Bos taurus DNAJC9 DnaJ heat shock protein family (Hsp40) member C9

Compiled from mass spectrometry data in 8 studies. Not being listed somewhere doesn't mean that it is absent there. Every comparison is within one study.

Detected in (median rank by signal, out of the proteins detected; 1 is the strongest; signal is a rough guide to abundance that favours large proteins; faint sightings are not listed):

- oocytes	#460 of 840 (1 study)
- testis	#1400 of 4400 (1 study)
- myoblasts	#1700 of 4800 (1 study)
- 8-12 cell embryo	#1000 of 1600 (1 study)
- embryo	#1100 of 1700 (1 study)
- blastocyst	#1200 of 2200 (2 studies, 1200 to 1300)
- submandibular gland	#2100 of 3100 (1 study)
- arcuate nucleus	#2700 of 4300 (1 study)

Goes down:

- conventional differentiation medium vs undifferentiated myoblasts in myoblast medium [primary bovine myoblast lines derived from skeletal muscle and expanded in culture]: 4x (n=2)